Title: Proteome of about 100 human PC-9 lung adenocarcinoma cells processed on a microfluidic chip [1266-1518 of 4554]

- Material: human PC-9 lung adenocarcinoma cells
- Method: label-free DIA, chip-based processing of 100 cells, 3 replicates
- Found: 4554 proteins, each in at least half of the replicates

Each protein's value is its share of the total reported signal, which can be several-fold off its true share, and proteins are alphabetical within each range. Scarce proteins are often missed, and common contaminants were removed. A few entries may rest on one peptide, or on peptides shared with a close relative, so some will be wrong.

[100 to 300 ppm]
Gene	Description
ACBD3	Golgi resident protein GCP60
ACOT9	Acyl-coenzyme A thioesterase 9, mitochondrial
AIMP2	Aminoacyl tRNA synthase complex-interacting multifunctional protein 2
AKR1A1	Aldo-keto reductase family 1 member A1
AKR1C3	Aldo-keto reductase family 1 member C3
ALDH18A1	Delta-1-pyrroline-5-carboxylate synthase
AP3B1	AP-3 complex subunit beta-1
ARFIP1	Arfaptin-1
ATP1B1	Sodium/potassium-transporting ATPase subunit beta-1
ATP6V1A	V-type proton ATPase catalytic subunit A
ATXN7L3B	Ataxin-7-like protein 3B
CARHSP1	Calcium-regulated heat-stable protein 1
CCAR2	Cell cycle and apoptosis regulator protein 2
CHMP2A	Charged multivesicular body protein 2a
COX20	Cytochrome c oxidase assembly protein COX20, mitochondrial
CRK	Adapter molecule crk
DHTKD1	2-oxoadipate dehydrogenase complex component E1
DR1	Protein Dr1
EIF2AK2	Interferon-induced, double-stranded RNA-activated protein kinase
EMG1	Ribosomal RNA small subunit methyltransferase NEP1
EPS8	Epidermal growth factor receptor kinase substrate 8
ERGIC1	Endoplasmic reticulum-Golgi intermediate compartment protein 1
ERLIN1	Erlin-1
FAF1	FAS-associated factor 1
FTO	Alpha-ketoglutarate-dependent dioxygenase FTO
GEMIN5	Gem-associated protein 5
GSDMD	Gasdermin-D
GSPT1	Eukaryotic peptide chain release factor GTP-binding subunit ERF3A
HEXB	Beta-hexosaminidase subunit beta
HNRNPAB	Heterogeneous nuclear ribonucleoprotein A/B
IFT81	Intraflagellar transport protein 81 homolog
LIN7C	Protein lin-7 homolog C
LRRC47	Leucine-rich repeat-containing protein 47
LSM6	U6 snRNA-associated Sm-like protein LSm6
LUC7L2	Putative RNA-binding protein Luc7-like 2
M6PR	Cation-dependent mannose-6-phosphate receptor
MAP2K3	Dual specificity mitogen-activated protein kinase kinase 3
MARCKS	Myristoylated alanine-rich C-kinase substrate
MKI67	Proliferation marker protein Ki-67
MRPL37	Large ribosomal subunit protein mL37
MTREX	Exosome RNA helicase MTR4
MYO1E	Unconventional myosin-Ie
NACC1	Nucleus accumbens-associated protein 1
NCAPD2	Condensin complex subunit 1
NR2F1/NR2F2	COUP transcription factor 1
NSF	Vesicle-fusing ATPase
NUP88	Nuclear pore complex protein Nup88
PDLIM5	PDZ and LIM domain protein 5
POLR2B	DNA-directed RNA polymerase II subunit RPB2
PPID	Peptidyl-prolyl cis-trans isomerase D
PSMD4	26S proteasome non-ATPase regulatory subunit 4
PTPN1	Tyrosine-protein phosphatase non-receptor type 1
RAB18	Ras-related protein Rab-18
RAVER1	Ribonucleoprotein PTB-binding 1
RBM12	RNA-binding protein 12
RPL18A	Large ribosomal subunit protein eL20
RPL28	Large ribosomal subunit protein eL28
RPL7L1	Ribosomal protein uL30-like
RRM2	Ribonucleoside-diphosphate reductase subunit M2
SCRIB	Protein scribble homolog
SEC16A	Protein transport protein Sec16A
SMARCA4	SWI/SNF-related matrix-associated actin-dependent regulator of chromatin subfamily A member 4
SMARCC1	SWI/SNF complex subunit SMARCC1
SNX12	Sorting nexin-12
SPATS2L	SPATS2-like protein
SRSF5	Serine/arginine-rich splicing factor 5
STUB1	E3 ubiquitin-protein ligase CHIP
SYAP1	Synapse-associated protein 1
TBCB	Tubulin-folding cofactor B
TIAL1	Nucleolysin TIAR
TMEM11	Transmembrane protein 11, mitochondrial
TOP2B	DNA topoisomerase 2-beta
TRAPPC3	Trafficking protein particle complex subunit 3
UBE2Z	Ubiquitin-conjugating enzyme E2 Z
UFC1	Ubiquitin-fold modifier-conjugating enzyme 1
YBX1	Y-box-binding protein 1

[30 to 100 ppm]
Gene	Description
ABCF1	ATP-binding cassette sub-family F member 1
ABCF2	ATP-binding cassette sub-family F member 2
ABCF3	ATP-binding cassette sub-family F member 3
ABI1	Abl interactor 1
ACACA	Acetyl-CoA carboxylase 1
ADAM10	Disintegrin and metalloproteinase domain-containing protein 10
AGK	Acylglycerol kinase, mitochondrial
ANP32E	Acidic leucine-rich nuclear phosphoprotein 32 family member E
AP1B1	AP-1 complex subunit beta-1
AP2A1	AP-2 complex subunit alpha-1
ARFGAP2	ADP-ribosylation factor GTPase-activating protein 2
ARPC3	Actin-related protein 2/3 complex subunit 3
ARPP19	cAMP-regulated phosphoprotein 19
BAIAP2	BAR/IMD domain-containing adapter protein 2
BAZ1B	Tyrosine-protein kinase BAZ1B
BCL9L	B-cell CLL/lymphoma 9-like protein
BROX	BRO1 domain-containing protein BROX
CAT	Catalase
CAVIN3	Caveolae-associated protein 3
CD2BP2	CD2 antigen cytoplasmic tail-binding protein 2
CDC5L	Cell division cycle 5-like protein
CERS2	Ceramide synthase 2
CISD2	CDGSH iron-sulfur domain-containing protein 2
CLNS1A	Methylosome subunit pICln
CNP	2',3'-cyclic-nucleotide 3'-phosphodiesterase
COPS8	COP9 signalosome complex subunit 8
CSRP1	Cysteine and glycine-rich protein 1
CYCS	Cytochrome c
DCTN1	Dynactin subunit 1
DHRS7	Dehydrogenase/reductase SDR family member 7
DLAT	Dihydrolipoyllysine-residue acetyltransferase component of pyruvate dehydrogenase complex, mitochondrial
DNAJA3	DnaJ homolog subfamily A member 3, mitochondrial
DNAJC7	DnaJ homolog subfamily C member 7
DNMT1	DNA (cytosine-5)-methyltransferase 1
DPYSL5	Dihydropyrimidinase-related protein 5
DUSP12	Dual specificity protein phosphatase 12
ECH1	Delta(3,5)-Delta(2,4)-dienoyl-CoA isomerase, mitochondrial
ECPAS	Proteasome adapter and scaffold protein ECM29
EDC4	Enhancer of mRNA-decapping protein 4
EEF1A2	Elongation factor 1-alpha 2
ELP3	Elongator complex protein 3
EMC10	ER membrane protein complex subunit 10
ENOPH1	Enolase-phosphatase E1
EPB41L2	Band 4.1-like protein 2
EPHA2	Ephrin type-A receptor 2
EPS8L2	Epidermal growth factor receptor kinase substrate 8-like protein 2
FAM107B	Protein FAM107B
FHL2	Four and a half LIM domains protein 2
FLOT1	Flotillin-1
GAPVD1	GTPase-activating protein and VPS9 domain-containing protein 1
GFPT1	Glutamine--fructose-6-phosphate aminotransferase [isomerizing] 1
GOLPH3	Golgi phosphoprotein 3
GPD2	Glycerol-3-phosphate dehydrogenase, mitochondrial
GPHN	Gephyrin
GSTK1	Glutathione S-transferase kappa 1
H1-0	Histone H1.0
HEATR1	HEAT repeat-containing protein 1
HK2	Hexokinase-2
HMOX2	Heme oxygenase 2
HNRNPA0	Heterogeneous nuclear ribonucleoprotein A0
HNRNPF	Heterogeneous nuclear ribonucleoprotein F
HSD17B12	Very-long-chain 3-oxoacyl-CoA reductase
IDH3G	Isocitrate dehydrogenase [NAD] subunit gamma, mitochondrial
IMP4	U3 small nucleolar ribonucleoprotein protein IMP4
KHDRBS1	KH domain-containing, RNA-binding, signal transduction-associated protein 1
KLK6	Kallikrein-6
KPNA1	Importin subunit alpha-5
LAMTOR1	Ragulator complex protein LAMTOR1
LARP4	La-related protein 4
LETM1	Mitochondrial proton/calcium exchanger protein
LONP1	Lon protease homolog, mitochondrial
LRPAP1	Alpha-2-macroglobulin receptor-associated protein
LRRFIP2	Leucine-rich repeat flightless-interacting protein 2
LYPLAL1	Lysophospholipase-like protein 1
MAD2L1	Mitotic spindle assembly checkpoint protein MAD2A
MAGED2	Melanoma-associated antigen D2
MAGT1	Dolichyl-diphosphooligosaccharide--protein glycosyltransferase subunit MAGT1
MANF	Mesencephalic astrocyte-derived neurotrophic factor
MCAM	Cell surface glycoprotein MUC18
MIX23	Protein MIX23
MRPL22	Large ribosomal subunit protein uL22m
MRPL43	Large ribosomal subunit protein mL43
MRPL58	Large ribosomal subunit protein mL62
MTCH2	Mitochondrial carrier homolog 2
MTDH	Protein LYRIC
MTHFD2	Bifunctional methylenetetrahydrofolate dehydrogenase/cyclohydrolase, mitochondrial
MVD	Diphosphomevalonate decarboxylase
MYO6	Unconventional myosin-VI
NAA16	N-alpha-acetyltransferase 16, NatA auxiliary subunit
NCAPG	Condensin complex subunit 3
NCAPH	Condensin complex subunit 2
NDUFA9	NADH dehydrogenase [ubiquinone] 1 alpha subcomplex subunit 9, mitochondrial
NDUFB10	NADH dehydrogenase [ubiquinone] 1 beta subcomplex subunit 10
NDUFB3	NADH dehydrogenase [ubiquinone] 1 beta subcomplex subunit 3
NDUFS4	NADH dehydrogenase [ubiquinone] iron-sulfur protein 4, mitochondrial
NHP2	H/ACA ribonucleoprotein complex subunit 2
NKRF	NF-kappa-B-repressing factor
NUBP1	Cytosolic Fe-S cluster assembly factor NUBP1
NUDCD2	NudC domain-containing protein 2
NUP62	Nuclear pore glycoprotein p62
PC	Pyruvate carboxylase, mitochondrial
PCM1	Pericentriolar material 1 protein
PDCD6	Programmed cell death protein 6
PDXDC1	Pyridoxal-dependent decarboxylase domain-containing protein 1
PES1	Pescadillo homolog
PITPNB	Phosphatidylinositol transfer protein beta isoform
PKP2	Plakophilin-2
PNN	Pinin
POLD2	DNA polymerase delta subunit 2
POP1	Ribonucleases P/MRP protein subunit POP1
PPA2	Inorganic pyrophosphatase 2, mitochondrial
PPL	Periplakin
PPM1A	Protein phosphatase 1A
PPP2R2A	Serine/threonine-protein phosphatase 2A 55 kDa regulatory subunit B alpha isoform
PRDX4	Peroxiredoxin-4
PRKAR1A	cAMP-dependent protein kinase type I-alpha regulatory subunit
PRKCI	Protein kinase C iota type
PRRC2A	Protein PRRC2A
PSMB3	Proteasome subunit beta type-3
PSMB8	Proteasome subunit beta type-8
PSMD9	26S proteasome non-ATPase regulatory subunit 9
PSME3IP1	PSME3-interacting protein
PSMF1	Proteasome inhibitor PI31 subunit
PTDSS1	Phosphatidylserine synthase 1
QDPR	Dihydropteridine reductase
RAB10	Ras-related protein Rab-10
RAB1A	Ras-related protein Rab-1A
RAD50	DNA repair protein RAD50
RALB	Ras-related protein Ral-B
RPL21	Large ribosomal subunit protein eL21
RPS21	Small ribosomal subunit protein eS21
RPS27L	Ribosomal protein eS27-like
RUFY1	RUN and FYVE domain-containing protein 1
SART1	U4/U6.U5 tri-snRNP-associated protein 1
SF3A3	Splicing factor 3A subunit 3
SGTA	Small glutamine-rich tetratricopeptide repeat-containing protein alpha
SLC16A3	Monocarboxylate transporter 4
SLC25A10	Mitochondrial dicarboxylate carrier
SLC25A11	Mitochondrial 2-oxoglutarate/malate carrier protein
SLC30A7	Zinc transporter 7
SLIRP	SRA stem-loop-interacting RNA-binding protein, mitochondrial
SMARCA1	SWI/SNF-related matrix-associated actin-dependent regulator of chromatin subfamily A member 1
SMARCA5	SWI/SNF-related matrix-associated actin-dependent regulator of chromatin subfamily A member 5
SMC1A	Structural maintenance of chromosomes protein 1A
SMIM20	Small integral membrane protein 20
SNRPA	U1 small nuclear ribonucleoprotein A
SNX1	Sorting nexin-1
SORBS3	Vinexin
SOX15	Transcription factor SOX-15
SRP72	Signal recognition particle subunit SRP72
SRPRB	Signal recognition particle receptor subunit beta
STAT1	Signal transducer and activator of transcription 1-alpha/beta
STK24	Serine/threonine-protein kinase 24
STT3B	Dolichyl-diphosphooligosaccharide--protein glycosyltransferase subunit STT3B
STX7	Syntaxin-7
SUCLA2	Succinate--CoA ligase [ADP-forming] subunit beta, mitochondrial
SUPT5H	Transcription elongation factor SPT5
SURF4	Surfeit locus protein 4
TACO1	Translational activator of cytochrome c oxidase 1
THEM6	Protein THEM6
TIMM44	Mitochondrial import inner membrane translocase subunit TIM44
TM9SF1	Transmembrane 9 superfamily member 1
TMEM167A	Protein kish-A
TMEM209	Transmembrane protein 209
TNFAIP2	Tumor necrosis factor alpha-induced protein 2
TOP2A	DNA topoisomerase 2-alpha
TRIP10	Cdc42-interacting protein 4
TSSC4	U5 small nuclear ribonucleoprotein TSSC4
TXN2	Thioredoxin, mitochondrial
UBFD1	Ubiquitin domain-containing protein UBFD1
UBQLN1	Ubiquilin-1
USP7	Ubiquitin carboxyl-terminal hydrolase 7
YES1	Tyrosine-protein kinase Yes
YIPF6	Protein YIPF6
ZBTB33	Transcriptional regulator Kaiso
ZFR	Zinc finger RNA-binding protein
ZNG1C/ZNG1E/ZNG1B/…	Zinc-regulated GTPase metalloprotein activator 1C